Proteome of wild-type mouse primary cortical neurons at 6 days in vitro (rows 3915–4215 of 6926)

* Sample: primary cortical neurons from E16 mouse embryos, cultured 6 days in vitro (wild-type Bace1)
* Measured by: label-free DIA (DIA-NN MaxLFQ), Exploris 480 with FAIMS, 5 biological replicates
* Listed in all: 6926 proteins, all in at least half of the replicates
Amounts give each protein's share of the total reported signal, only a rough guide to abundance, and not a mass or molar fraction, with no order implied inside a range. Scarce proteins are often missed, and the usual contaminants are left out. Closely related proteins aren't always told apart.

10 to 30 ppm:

| Gene | Accession | Description |
| --- | --- | --- |
| Abcb6 | Q9DC29 | ATP-binding cassette sub-family B member 6 |
| Acp6 | Q8BP40 | Lysophosphatidic acid phosphatase type 6 |
| Adcy5 | P84309 | Adenylate cyclase type 5 |
| Adissp | Q9D1K7 | Adipose-secreted signaling protein |
| Agtpbp1 | Q641K1 | Cytosolic carboxypeptidase 1 |
| Apba2 | P98084 | Amyloid-beta A4 precursor protein-binding family A member 2 |
| Arfgap3 | Q9D8S3 | ADP-ribosylation factor GTPase-activating protein 3 |
| Arfgef1 | G3X9K3 | Brefeldin A-inhibited guanine nucleotide-exchange protein 1 |
| Arfip1 | G5E8V9 | Arfaptin-1 |
| Arhgap23 | Q69ZH9 | Rho GTPase-activating protein 23 |
| Arhgap39 | P59281 | Rho GTPase-activating protein 39 |
| Arhgef1 | Q61210 | Rho guanine nucleotide exchange factor 1 |
| Arnt2 | Q61324 | Aryl hydrocarbon receptor nuclear translocator 2 |
| Arx | O35085 | Homeobox protein ARX |
| Ascc2 | Q91WR3 | Activating signal cointegrator 1 complex subunit 2 |
| Astn1 | Q61137 | Astrotactin-1 |
| Atg9a | Q68FE2 | Autophagy-related protein 9A |
| Bag2 | Q91YN9 | BAG family molecular chaperone regulator 2 |
| Bcar1 | Q61140 | Breast cancer anti-estrogen resistance protein 1 |
| Bcas3 | Q8CCN5 | BCAS3 microtubule associated cell migration factor |
| Bend6 | Q6PFX2 | BEN domain-containing protein 6 |
| Bicd2 | Q921C5 | Protein bicaudal D homolog 2 |
| Bmerb1 | Q8R1Y2 | bMERB domain-containing protein 1 |
| Bsn | O88737 | Protein bassoon |
| Cacna2d3 | Q9Z1L5 | Voltage-dependent calcium channel subunit alpha-2/delta-3 |
| Camkk1 | Q8VBY2 | Calcium/calmodulin-dependent protein kinase kinase 1 |
| Capn7 | Q9R1S8 | Calpain-7 |
| Cars2 | Q8BYM8 | Probable cysteine--tRNA ligase, mitochondrial |
| Cbarp | Q66L44 | Voltage-dependent calcium channel beta subunit-associated regulatory protein |
| Ccdc85c | E9Q6B2 | Coiled-coil domain-containing protein 85C |
| Ccdc90b | Q8C3X2 | Coiled-coil domain-containing protein 90B, mitochondrial |
| Ccnh | Q61458 | Cyclin-H |
| Cdc37l1 | Q9CZP7 | Hsp90 co-chaperone Cdc37-like 1 |
| Cdk16/Cdk17 | Q04735 | Cyclin-dependent kinase 16 |
| Cep104 | Q80V31 | Centrosomal protein of 104 kDa |
| Cetn3 | O35648 | Centrin-3 |
| Cfap300 | Q8CC70 | Cilia- and flagella-associated protein 300 |
| Chd6/Chd8 | A3KFM7 | Chromodomain-helicase-DNA-binding protein 6 |
| Chga | P26339 | Chromogranin-A |
| Clcn3 | P51791 | H(+)/Cl(-) exchange transporter 3 |
| Clptm1l | Q8BXA5 | Lipid scramblase CLPTM1L |
| Clybl | Q8R4N0 | Citramalyl-CoA lyase, mitochondrial |
| Cmpk2 | Q3U5Q7 | UMP-CMP kinase 2, mitochondrial |
| Cnst | Q8CBC4 | Consortin |
| Cntnap4 | Q99P47 | Contactin-associated protein-like 4 |
| Cog1 | Q9Z160 | Conserved oligomeric Golgi complex subunit 1 |
| Cog3 | Q8CI04 | Conserved oligomeric Golgi complex subunit 3 |
| Cog4 | Q8R1U1 | Conserved oligomeric Golgi complex subunit 4 |
| Cplane1 | Q8CE72 | Ciliogenesis and planar polarity effector 1 |
| Cpsf4 | Q8BQZ5 | Cleavage and polyadenylation specificity factor subunit 4 |
| Crbn | Q8C7D2 | Protein cereblon |
| Cstf1 | Q99LC2 | Cleavage stimulation factor subunit 1 |
| Ctsl | P06797 | Procathepsin L |
| Cybc1 | Q3TYS2 | Cytochrome b-245 chaperone 1 |
| Cyp4x1 | Q6A152 | Cytochrome P450 4X1 |
| D17h6s53e | Q9Z1R4 | Uncharacterized protein C6orf47 homolog |
| Ddx25 | Q9QY15 | ATP-dependent RNA helicase DDX25 |
| Dennd10 | Q9D8N2 | DENN domain-containing protein 10 |
| Desi1 | Q9CQT7 | Desumoylating isopeptidase 1 |
| Dguok | Q9QX60 | Deoxyguanosine kinase, mitochondrial |
| Dhx57 | Q6P5D3 | Putative ATP-dependent RNA helicase DHX57 |
| Dicer1 | Q8R418 | Endoribonuclease Dicer |
| Dido1 | Q8C9B9 | Death-inducer obliterator 1 |
| Dipk1b | Q99ML4 | Divergent protein kinase domain 1B |
| Dnaaf10 | Q8BGF3 | Dynein axonemal assembly factor 10 |
| Dnajb5 | O89114 | DnaJ homolog subfamily B member 5 |
| Dnmt3a | O88508 | DNA (cytosine-5)-methyltransferase 3A |
| Dock11 | A2AF47 | Dedicator of cytokinesis protein 11 |
| Dtx3 | Q80V91 | Probable E3 ubiquitin-protein ligase DTX3 |
| Dusp3 | Q9D7X3 | Dual specificity protein phosphatase 3 |
| Efr3b | Q6ZQ18 | Protein EFR3 homolog B |
| Egln1 | Q91YE3 | Egl nine homolog 1 |
| Elmo1 | Q8BPU7 | Engulfment and cell motility protein 1 |
| Endog | O08600 | Endonuclease G, mitochondrial |
| Eps8 | Q08509 | Epidermal growth factor receptor kinase substrate 8 |
| Erlec1 | Q8VEH8 | Endoplasmic reticulum lectin 1 |
| Fahd2a | Q3TC72 | Oxaloacetate tautomerase Fahd2a, mitochondrial |
| Fam120b | Q6RI63 | Constitutive coactivator of peroxisome proliferator-activated receptor gamma |
| Fam234a | Q8C0Z1 | Protein FAM234A |
| Fam234b | Q8BYI8 | Protein FAM234B |
| Fat1 | A0A1L1SQU7 | FAT atypical cadherin 1 |
| Fat4 | Q2PZL6 | Protocadherin Fat 4 |
| Fbxo3 | Q9DC63 | F-box only protein 3 |
| Fbxo41 | Q6NS60 | F-box only protein 41 |
| Fbxw11 | Q5SRY7 | F-box/WD repeat-containing protein 11 |
| Fgd1 | P52734 | FYVE, RhoGEF and PH domain-containing protein 1 |
| Fkbp10 | Q61576 | Peptidyl-prolyl cis-trans isomerase FKBP10 |
| Fkbp15 | Q6P9Q6 | FK506-binding protein 15 |
| Frrs1l | B1AXV0 | DOMON domain-containing protein FRRS1L |
| Fut11 | Q8BHC9 | GDP-fucose protein O-fucosyltransferase 4 |
| Fxn | O35943 | Frataxin, mitochondrial |
| Fzd3 | Q61086 | Frizzled-3 |
| Gabbr2 | Q80T41 | Gamma-aminobutyric acid type B receptor subunit 2 |
| Galnt1 | O08912 | Polypeptide N-acetylgalactosaminyltransferase 1 |
| Gar1 | Q9CY66 | H/ACA ribonucleoprotein complex subunit 1 |
| Gca | Q8VC88 | Grancalcin |
| Glipr2 | Q9CYL5 | Golgi-associated plant pathogenesis-related protein 1 |
| Glrx | Q9QUH0 | Glutaredoxin-1 |
| Gmeb2 | P58929 | Glucocorticoid modulatory element-binding protein 2 |
| Golga3 | P55937 | Golgin subfamily A member 3 |
| Gpalpp1 | Q69ZC8 | GPALPP motifs-containing protein 1 |
| Gpr89 | Q8BS95 | Golgi pH regulator |
| Gria4 | Q9Z2W8 | Glutamate receptor 4 |
| Grk4/Grk6 | O70291 | G protein-coupled receptor kinase 4 |
| Grwd1 | Q810D6 | Glutamate-rich WD repeat-containing protein 1 |
| Gstm6/Gstm2/Gstm3/… | O35660 | Glutathione S-transferase Mu 6 |
| Gtf3c2 | Q8BL74 | General transcription factor 3C polypeptide 2 |
| Gtpbp4 | Q99ME9 | GTP-binding protein 4 |
| H3-5/H3c1/H3c2/… | P02301 | Histone H3.3C |
| Habp4 | Q9JKS5 | Intracellular hyaluronan-binding protein 4 |
| Hdgfl3 | Q9JMG7 | Hepatoma-derived growth factor-related protein 3 |
| Heatr3 | Q8BQM4 | HEAT repeat-containing protein 3 |
| Hexim1 | Q8R409 | Protein HEXIM1 |
| Homer3 | Q99JP6 | Homer protein homolog 3 |
| Hsdl2 | Q2TPA8 | Hydroxysteroid dehydrogenase-like protein 2 |
| Htra2 | Q9JIY5 | Serine protease HTRA2, mitochondrial |
| Ift140 | E9PY46 | Intraflagellar transport protein 140 homolog |
| Igsf21 | Q7TNR6 | Immunoglobulin superfamily member 21 |
| IntS13 | Q8QZV7 | Integrator complex subunit 13 |
| Iqcb1 | Q8BP00 | IQ calmodulin-binding motif-containing protein 1 |
| Itfg1 | Q99KW9 | T-cell immunomodulatory protein |
| Jakmip2 | D3YXK0 | Janus kinase and microtubule-interacting protein 2 |
| Jam2 | Q9JI59 | Junctional adhesion molecule B |
| Katnb1 | Q8BG40 | Katanin p80 WD40 repeat-containing subunit B1 |
| Kdm4b | Q91VY5 | Lysine-specific demethylase 4B |
| Kdm5c | P41230 | Lysine-specific demethylase 5C |
| Lactb2 | Q99KR3 | Endoribonuclease LACTB2 |
| Lig1 | P37913 | DNA ligase 1 |
| Limk2 | O54785 | LIM domain kinase 2 |
| Lonrf2 | F6ZE64 | LON peptidase N-terminal domain and ring finger 2 |
| Lrrc20 | Q8CI70 | Leucine-rich repeat-containing protein 20 |
| Lrrc57 | Q9D1G5 | Leucine-rich repeat-containing protein 57 |
| Lsm7 | Q9CQQ8 | U6 snRNA-associated Sm-like protein LSm7 |
| Magee1 | Q6PCZ4 | Melanoma-associated antigen E1 |
| Magee2 | Q52KG3 | MAGE family member E2 |
| Magi2 | Q9WVQ1 | Membrane-associated guanylate kinase, WW and PDZ domain-containing protein 2 |
| Man2b1 | O09159 | Lysosomal alpha-mannosidase |
| Man2b2 | O54782 | Epididymis-specific alpha-mannosidase |
| Map3k20 | Q9ESL4 | Mitogen-activated protein kinase kinase kinase 20 |
| Mars2 | Q499X9 | Methionine--tRNA ligase, mitochondrial |
| Mcat | Q8R3F5 | Malonyl-CoA-acyl carrier protein transacylase, mitochondrial |
| Med22 | Q62276 | Mediator of RNA polymerase II transcription subunit 22 |
| Med23 | Q80YQ2 | Mediator of RNA polymerase II transcription subunit 23 |
| Men1 | O88559 | Menin |
| Met | P16056 | Hepatocyte growth factor receptor |
| Mia2 | Q91ZV0 | Melanoma inhibitory activity protein 2 |
| Mief1 | Q8BGV8 | Mitochondrial dynamics protein MID51 |
| Morf4l2 | Q9R0Q4 | Mortality factor 4-like protein 2 |
| Mospd2 | Q9CWP6 | Motile sperm domain-containing protein 2 |
| Mpped2 | Q9CZJ0 | Metallophosphoesterase MPPED2 |
| Mrpl1 | Q99N96 | Large ribosomal subunit protein uL1m |
| Mrpl17 | Q9D8P4 | Large ribosomal subunit protein bL17m |
| Mrpl4 | Q9DCU6 | Large ribosomal subunit protein uL4m |
| Mrpl44 | Q9CY73 | Large ribosomal subunit protein mL44 |
| Mrps34 | Q9JIK9 | Small ribosomal subunit protein mS34 |
| Mta3 | Q924K8 | Metastasis-associated protein MTA3 |
| Mtmr3 | Q8K296 | Phosphatidylinositol-3,5-bisphosphate 3-phosphatase MTMR3 |
| Myt1l | P97500 | Myelin transcription factor 1-like protein |
| Naglu | O88325 | Alpha-N-acetylglucosaminidase |
| Ndufaf4 | Q9D1H6 | NADH dehydrogenase [ubiquinone] 1 alpha subcomplex assembly factor 4 |
| Ndufb1 | P0DN34 | NADH dehydrogenase [ubiquinone] 1 beta subcomplex subunit 1 |
| Necab1 | Q8BG18 | N-terminal EF-hand calcium-binding protein 1 |
| Nefl | P08551 | Neurofilament light polypeptide |
| Nek9 | Q8K1R7 | Serine/threonine-protein kinase Nek9 |
| Nelfa | Q8BG30 | Negative elongation factor A |
| Ngly1 | Q9JI78 | Peptide-N(4)-(N-acetyl-beta-glucosaminyl)asparagine amidase |
| Nhlrc2 | Q8BZW8 | NHL repeat-containing protein 2 |
| Nlgn4l | B0F2B4 | Neuroligin 4-like |
| Noc2l | Q9WV70 | Nucleolar complex protein 2 homolog |
| Nop2 | Q922K7 | 28S rRNA (cytosine-C(5))-methyltransferase |
| Nosip | Q9D6T0 | Nitric oxide synthase-interacting protein |
| Npdc1 | Q64322 | Neural proliferation differentiation and control protein 1 |
| Nptxr | Q99J85 | Neuronal pentraxin receptor |
| Nsmce2 | Q91VT1 | E3 SUMO-protein ligase NSE2 |
| Nup50 | Q9JIH2 | Nuclear pore complex protein Nup50 |
| Otud4 | B2RRE7 | OTU domain-containing protein 4 |
| Pam | P97467 | Peptidyl-glycine alpha-amidating monooxygenase |
| Pawr | Q925B0 | PRKC apoptosis WT1 regulator protein |
| Pbrm1 | Q8BSQ9 | Protein polybromo-1 |
| Pcdh10 | E9PXQ7 | Protocadherin 10 |
| Pcdh8 | Q7TSK3 | Protocadherin-8 |
| Pcdh9 | F8VPK8 | Protocadherin 9 |
| Pcm1 | Q9R0L6 | Pericentriolar material 1 protein |
| Pdlim7 | Q3TJD7 | PDZ and LIM domain protein 7 |
| Pds5a | Q6A026 | Sister chromatid cohesion protein PDS5 homolog A |
| Pik3ca | P42337 | Phosphatidylinositol 4,5-bisphosphate 3-kinase catalytic subunit alpha isoform |
| Plcd1 | Q8R3B1 | 1-phosphatidylinositol 4,5-bisphosphate phosphodiesterase delta-1 |
| Plekhf2 | Q91WB4 | Pleckstrin homology domain-containing family F member 2 |
| Plxna3 | P70208 | Plexin-A3 |
| Pnpt1 | Q8K1R3 | Polyribonucleotide nucleotidyltransferase 1, mitochondrial |
| Poglut1 | Q8BYB9 | Protein O-glucosyltransferase 1 |
| Polr2c | P97760 | DNA-directed RNA polymerase II subunit RPB3 |
| Ppic | P30412 | Peptidyl-prolyl cis-trans isomerase C |
| Ppil3 | Q9D6L8 | Peptidyl-prolyl cis-trans isomerase-like 3 |
| Ppwd1 | Q8CEC6 | Peptidylprolyl isomerase domain and WD repeat-containing protein 1 |
| Prcc | Q9EQC8 | Papillary Renal Cell carcinoma (Translocation-associated) |
| Prkab2 | Q6PAM0 | 5'-AMP-activated protein kinase subunit beta-2 |
| Prrc2b | Q7TPM1 | Protein PRRC2B |
| Ptpn2 | Q06180 | Tyrosine-protein phosphatase non-receptor type 2 |
| Ptrhd1 | D3Z4S3 | Putative peptidyl-tRNA hydrolase PTRHD1 |
| Pum2 | Q80U58 | Pumilio homolog 2 |
| Q91WD4 | Q91WD4 | UPF0415 protein C7orf25 homolog |
| Q922M7 | Q922M7 | Ashwin |
| Qrsl1 | Q9CZN8 | Glutamyl-tRNA(Gln) amidotransferase subunit A, mitochondrial |
| Rab1b | Q9D1G1 | Ras-related protein Rab-1B |
| Ralbp1 | Q62172 | RalA-binding protein 1 |
| Ralgapa2 | A3KGS3 | Ral GTPase-activating protein subunit alpha-2 |
| Raver1 | Q9CW46 | Ribonucleoprotein PTB-binding 1 |
| Rdh13 | Q8CEE7 | Retinol dehydrogenase 13 |
| Reln | Q60841 | Reelin |
| Reps1 | O54916 | RalBP1-associated Eps domain-containing protein 1 |
| Rexo2 | Q9D8S4 | Oligoribonuclease, mitochondrial |
| Rfx1 | P48377 | MHC class II regulatory factor RFX1 |
| Rhot2 | Q8JZN7 | Mitochondrial Rho GTPase 2 |
| Rims2 | Q9EQZ7 | Regulating synaptic membrane exocytosis protein 2 |
| Rnf113a2 | Q14B01 | Ring finger protein 113A2 |
| Rp2 | Q9EPK2 | Protein XRP2 |
| Rpap1 | Q80TE0 | RNA polymerase II-associated protein 1 |
| Rpgr | Q9R0X5 | X-linked retinitis pigmentosa GTPase regulator |
| Rprd2 | Q6NXI6 | Regulation of nuclear pre-mRNA domain-containing protein 2 |
| Rsf1 | E9PWW9 | Remodeling and spacing factor 1 |
| S1pr1 | O08530 | Sphingosine 1-phosphate receptor 1 |
| Samd4b | Q80XS6 | Protein Smaug homolog 2 |
| Sec11c | Q9D8V7 | Signal peptidase complex catalytic subunit SEC11C |
| Selenoi | Q80TA1 | Ethanolaminephosphotransferase 1 |
| Setd1a | E9PYH6 | Histone-lysine N-methyltransferase SETD1A |
| Sf3b4 | Q8QZY9 | Splicing factor 3B subunit 4 |
| Sfn | O70456 | 14-3-3 protein sigma |
| Shank2 | Q80Z38 | SH3 and multiple ankyrin repeat domains protein 2 |
| Sin3b | Q62141 | Paired amphipathic helix protein Sin3b |
| Sirt5 | Q8K2C6 | NAD-dependent protein deacylase sirtuin-5, mitochondrial |
| Skic2 | Q6NZR5 | Superkiller complex protein 2 |
| Slc1a2 | P43006 | Excitatory amino acid transporter 2 |
| Slc23a2 | Q9EPR4 | Solute carrier family 23 member 2 |
| Slc29a2 | Q61672 | Equilibrative nucleoside transporter 2 |
| Slc44a1 | Q6X893 | Choline transporter-like protein 1 |
| Slc4a1ap | E9PX68 | Solute carrier family 4 (anion exchanger), member 1, adaptor protein |
| Slc4a4 | O88343 | Electrogenic sodium bicarbonate cotransporter 1 |
| Smg8 | Q8VE18 | Nonsense-mediated mRNA decay factor SMG8 |
| Smpd2 | O70572 | Sphingomyelin phosphodiesterase 2 |
| Soat1 | Q61263 | Sterol O-acyltransferase 1 |
| Ss18 | Q62280 | Protein SSXT |
| Ssr3 | Q9DCF9 | Translocon-associated protein subunit gamma |
| Stat1 | P42225 | Signal transducer and activator of transcription 1 |
| Stn1 | Q8K2X3 | CST complex subunit STN1 |
| Ston1 | Q8CDJ8 | Stonin-1 |
| Stx16 | Q8BVI5 | Syntaxin-16 |
| Swap70 | Q6A028 | Switch-associated protein 70 |
| Syngap1 | F6SEU4 | Ras/Rap GTPase-activating protein SynGAP |
| Synj2bp | Q9D6K5 | Synaptojanin-2-binding protein |
| Syt11 | Q9R0N3 | Synaptotagmin-11 |
| Taco1 | Q8K0Z7 | Translational activator of cytochrome c oxidase 1 |
| Taf7 | Q9R1C0 | Transcription initiation factor TFIID subunit 7 |
| Tafa2 | Q7TPG7 | Chemokine-like protein TAFA-2 |
| Taok2 | Q6ZQ29 | Serine/threonine-protein kinase TAO2 |
| Tbc1d10a | P58802 | TBC1 domain family member 10A |
| Tbc1d17 | Q8BYH7 | TBC1 domain family member 17 |
| Tbc1d23 | Q8K0F1 | TBC1 domain family member 23 |
| Tbc1d9b | Q5SVR0 | TBC1 domain family member 9B |
| Tbl1x | Q9QXE7 | F-box-like/WD repeat-containing protein TBL1X |
| Tcf25 | Q8R3L2 | Ribosome quality control complex subunit TCF25 |
| Tecpr1 | Q80VP0 | Tectonin beta-propeller repeat-containing protein 1 |
| Tenm1 | Q9WTS4 | Teneurin-1 |
| Tia1 | P52912 | Cytotoxic granule associated RNA binding protein TIA1 |
| Tm9sf1 | Q9DBU0 | Transmembrane 9 superfamily member 1 |
| Tmem165 | P52875 | Putative divalent cation/proton antiporter TMEM165 |
| Tmem259 | Q8CIV2 | Membralin |
| Tnrc6b | Q8BKI2 | Trinucleotide repeat-containing gene 6B protein |
| Top2a | Q01320 | DNA topoisomerase 2-alpha |
| Tor1aip1 | Q921T2 | Torsin-1A-interacting protein 1 |
| Tox4 | Q8BU11 | TOX high mobility group box family member 4 |
| Tpgs1 | Q99MS8 | Tubulin polyglutamylase complex subunit 1 |
| Trmt1 | Q3TX08 | tRNA (guanine(26)-N(2))-dimethyltransferase |
| Trmt112 | Q9DCG9 | Multifunctional methyltransferase subunit TRM112-like protein |
| Trp53rka | Q5U452 | non-specific serine/threonine protein kinase |
| Trrap | Q80YV3 | Transformation/transcription domain-associated protein |
| Ttc27 | Q8CD92 | Tetratricopeptide repeat protein 27 |
| Ttc4 | Q8R3H9 | Tetratricopeptide repeat protein 4 |
| Ubash3b | Q8BGG7 | Ubiquitin-associated and SH3 domain-containing protein B |
| Ubr1 | O70481 | E3 ubiquitin-protein ligase UBR1 |
| Ubtd2 | Q6PGH0 | Ubiquitin domain-containing protein 2 |
| Uevld | Q3U1V6 | Ubiquitin-conjugating enzyme E2 variant 3 |
| Ugcg | O88693 | Ceramide glucosyltransferase |
| Unc45a | Q99KD5 | Protein unc-45 homolog A |
| Unk | Q8BL48 | RING finger protein unkempt homolog |
| Usp22 | Q5DU02 | Ubiquitin carboxyl-terminal hydrolase 22 |
| Usp8 | Q80U87 | Ubiquitin carboxyl-terminal hydrolase 8 |
| Vhl | P40338 | von Hippel-Lindau disease tumor suppressor |
| Vti1a | O89116 | Vesicle transport through interaction with t-SNAREs homolog 1A |
| Wdr41 | Q3UDP0 | WD repeat-containing protein 41 |
| Wdr45b | Q9CR39 | WD repeat domain phosphoinositide-interacting protein 3 |
| Wdr70 | Q3TWF6 | WD repeat-containing protein 70 |
| Wipf3 | P0C7L0 | WAS/WASL-interacting protein family member 3 |
| Xrn1 | P97789 | 5'-3' exoribonuclease 1 |
| Yeats2 | Q3TUF7 | YEATS domain-containing protein 2 |
| Yipf3 | Q3UDR8 | Protein YIPF3 |
| Zdhhc17 | Q80TN5 | Palmitoyltransferase ZDHHC17 |
| Znf598 | Q80YR4 | E3 ubiquitin-protein ligase ZNF598 |
| Znf609 | Q8BZ47 | Zinc finger protein 609 |
| Zw10 | O54692 | Centromere/kinetochore protein zw10 homolog |
| Zwint | Q9CQU5 | Outer kinetochore KNL1 complex subunit ZWINT |